MLLT6 Protein AF-17, Homo sapiens [P55198]

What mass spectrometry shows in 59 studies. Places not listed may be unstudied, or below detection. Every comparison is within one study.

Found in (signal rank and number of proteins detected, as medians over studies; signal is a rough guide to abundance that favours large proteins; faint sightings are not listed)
• JJN-3 cells [rank 3800 of 8400 (1 study)]
• HMy2.C1R cells [rank 3700 of 7700 (1 study)]
• skeletal muscle [rank 3100 of 5100 (1 study)]
• OE33 cells [rank 3400 of 5500 (1 study)]
• VL-17A cells [rank 3600 of 6100 (1 study)]
• D283 Med cells [rank 4500 of 9600 (1 study)]
• Jurkat cells [rank 4200 of 7700 (1 study)]
• HT-29 cells [rank 4400 of 8000 (4 studies, 2400 to 6300)]
• BT-474 cells [rank 3900 of 6100 (3 studies, 2500 to 5200)]
• RKO cells [rank 4200 of 7000 (1 study)]
• MM.1S cells [rank 4700 of 7600 (2 studies, 4500 to 4800)]
• prostate cancer cells [rank 5400 of 9600 (1 study)]
• KBM-7 cells [rank 4800 of 7500 (1 study)]
• KM12 cells [rank 4500 of 6700 (1 study)]
• OCI-Ly1 cells [rank 5000 of 7900 (1 study)]
• SH-SY5Y cells [rank 5500 of 9400 (2 studies, 5300 to 5800)]
• CD4+ T cells [rank 5100 of 7700 (1 study)]
• NCI-H929 cells [rank 5400 of 8500 (1 study)]
• Calu-3 cells (Homo sapiens with Severe acute respiratory syndrome coronavirus 2) [rank 5100 of 7500 (2 studies, 4900 to 5300)]
• U2OS cells [rank 5400 of 8000 (1 study)]
• NCI-H660 cells [rank 5800 of 9500 (1 study)]
• LNCaP cells [rank 5800 of 8800 (1 study)]
• head and neck squamous cell carcinoma tumor [rank 6100 of 9200 (1 study)]
• LS180 cells [rank 7200 of 11000 (1 study)]

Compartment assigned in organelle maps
• nucleus, including speckles [HCC827 cells, NCI-H322 cells]

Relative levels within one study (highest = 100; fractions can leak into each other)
• T47D cells 100, BT-20 cells 88, CAL-51 cells 77, SUM149PT cells 75, down to MDA-MB-157 cells 57
• TALL-104 cells 100, MHH-CALL-4 cells 94, NALL-1 cells 94, COG-LL-402h cells 89, down to KARPAS-45 cells 38

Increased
• human HCC827 lung adenocarcinoma cells; gefitinib-resistant HCC827/GR vs parental HCC827: 2.7-fold (n=3)
• human HCT116 cells with auxin-inducible degron-tagged UPF1; auxin-induced UPF1 depletion (15 h) vs DMSO: 1.7-fold (n=5)
• human HCT116 cells with auxin-inducible degron-tagged UPF1; auxin-induced UPF1 depletion (18 h) vs DMSO: 1.9-fold (n=5)
• human HCT116 cells with auxin-inducible degron-tagged UPF1; auxin-induced UPF1 depletion (24 h) vs DMSO: 1.9-fold (n=4)
• human HMC3 microglial cells; narciclasine (24 h) vs DMSO: 1.5-fold (n=3)
• human MEL202 uveal melanoma cells with SF3B1 R625G mutation; talazoparib (50 nM, 48 h) vs DMSO: 1.5-fold (n=3)
• human PaTu-8902 pancreatic cancer cells; 500 nM brequinar (7 days) vs DMSO: 1.3-fold (n=3)
• human SH-SY5Y neuroblastoma cells; differentiated vs undifferentiated, wild type: 2-fold (n=3)

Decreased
• human A375 melanoma cells; CR-1-31-B (10 nM, 36 h) vs DMSO: quantified only in A375 DMSO (n=4)
• BRAF-inhibitor-resistant human A375R melanoma cells selected with PLX4032 vs human A375 melanoma cells; BRAF-inhibitor-resistant A375R vs parental A375, both DMSO-treated: quantified only in A375 DMSO (n=4)
• human LM3 hepatocellular carcinoma cells; MALAT1 knockdown vs negative control: quantified only in control (n=3)
• human LX2 hepatic stellate cells; A-83-01 vs no inhibitor, both with TGFb: 2.8-fold (n=3)
• human OE33 oesophageal adenocarcinoma cells; radioresistant OE33R vs parental radiosensitive OE33P: 2-fold (n=4)
• human SKBR3 cells; 10-fold excess cysteine vs complete medium (24 h): 2-fold (n=3)
• human SW1222 colorectal cancer cells; hypoxia vs normoxia, both at pH 6.4: 2.1-fold (n=3)
• human SW1222 colorectal cancer cells; acidic pH 6.4 vs pH 7.4, both in hypoxia: 1.9-fold (n=3)

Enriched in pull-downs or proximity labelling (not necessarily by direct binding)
• APEX proximity-labelling streptavidin pull-downs from human HEK293 cells expressing mu-opioid receptor; EYA4-APEX vs cytosolic APEX: 12-fold (n=3)
• streptavidin pull-downs from human HEK293 cells; tLT330-BirA*Flag pull-down vs BirA*Flag alone: 3.7-fold (n=3)
• streptavidin pull-downs of biotinylated proteins from human HEK293T cells; C-terminal BirA-PAX3-FOXO1 proximity labelling vs BirA alone: quantified only in C-BirA PAX3-FOXO1 (n=4)
• streptavidin pull-downs of biotinylated proteins from human HEK293T cells expressing BioID-Myc constructs; BioID-Myc-EYA4 pull-down vs BioID-Myc alone: 2.7-fold (n=4)
• anti-IgG, anti-CXXC1 and anti-SETD1 immunoprecipitations from human multiple myeloma cells; CXXC1 pull-down vs IgG control: quantified only in CXXC1 IP (n=4)
• neutravidin pull-downs of biotinylated proteins from human NB4 cells expressing BirA ligase; C/EBPα p42-BirA vs BirA alone: 7.7-fold (n=8)
• neutravidin pull-downs of biotinylated proteins from human NB4 cells expressing BirA ligase; C/EBPα p30-BirA vs BirA alone: 5.5-fold (n=4)
• anti-FLAG pull-downs from human SW620 colon cancer cells; Flag-Tet2CD pull-down vs empty vector pull-down: quantified only in SW620 Tet2CD (n=3, technical repeats)
• BioID proximity-labelled proteins from human T-REx HEK293 cells; NS5 BioID vs negative control: 9.7-fold (n=4)

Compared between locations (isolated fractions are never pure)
• Homo sapiens CD4+ T cells; nucleus vs cytosol, resting cells: 1.8-fold higher (n=3)
• Homo sapiens; immortalized HCMEC/D3 cells vs primary HBMVEC: 2-fold higher (n=3)

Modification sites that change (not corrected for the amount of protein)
• S218 and/or S220 and/or S222 phosphorylation (P55198): human 59M ovarian cancer cells; CT45 siRNA vs control siRNA, untreated: 1.9-fold higher (n=4)
• S218 and/or S220 and/or S222 phosphorylation (P55198): human retinal pigment epithelial cells; okadaic acid vs untreated: 1.4-fold lower (n=3)
• S220 phosphorylation (P55198): human OVCAR-8 ovarian cancer cells; brigatinib (2.5 µM, 1 h) vs untreated: 1.8-fold higher (n=3)
• S220 phosphorylation (P55198): human OVCAR-8 ovarian cancer cells; brigatinib (2.5 µM, 24 h) vs untreated: 1.7-fold higher (n=3)
• S222 phosphorylation (P55198): human SW837 colorectal cancer cells; MRTX1257 (72 h) vs DMSO: 1.7-fold higher (n=4)
• S258 phosphorylation (P55198): human pluripotent stem cells differentiating into cerebral organoids; 8 days vs 0 min of differentiation: 2-fold higher (n=4)
• S261 phosphorylation (P55198): human DLD-1 cells; 10% serum (10 min) vs untreated: 4-fold lower (n=4)
• S261 phosphorylation (P55198): human SU-DHL-4 cells; additional 10% serum (10 min) vs untreated: 9.5-fold lower (n=4)
• S378 phosphorylation (P55198): human cardiac myocytes (HCM) in culture; 10% serum (10 min) vs untreated: 4.3-fold lower (n=4)
• S378 phosphorylation (P55198): human DLD-1 cells; 10% serum (10 min) vs untreated: 2.5-fold lower (n=4)
• S378 phosphorylation (P55198): human OVCAR5 ovarian cancer cells; cisplatin for 24 h vs untreated, V5-CT45 cells: 1.9-fold higher (n=4)
• S378 and/or S382 phosphorylation (P55198): human SH-SY5Y neuroblastoma cells, serum-starved for 4 h; insulin (10 nM, 15 min) vs unstimulated: 1.8-fold lower (n=5)
• S378 and/or S382 phosphorylation (P55198): human SH-SY5Y neuroblastoma cells, serum-starved for 4 h; IGF-1 (10 nM, 15 min) vs unstimulated: 2.1-fold lower (n=6)
• S378 and/or S382 phosphorylation (P55198): human SH-SY5Y neuroblastoma cells, serum-starved for 4 h; 1Ins analog (10 nM, 15 min) vs unstimulated: 1.8-fold lower (n=6)
• S382 phosphorylation (P55198): human MIA PaCa-2 cells; 10% serum (10 min) vs untreated: 1.8-fold higher (n=4)
• S382 phosphorylation (P55198): human SW-480 colorectal adenocarcinoma cells; LB-100 (4 µM, 12 h) vs untreated: 1.8-fold lower (n=4)
• S512 phosphorylation (P55198): human BT-474 cells; 10% serum (10 min) vs untreated: 26-fold lower (n=4)
• Y427 phosphorylation (P55198): human BT-474 cells; 10% serum (10 min) vs untreated: 7.6-fold lower (n=4)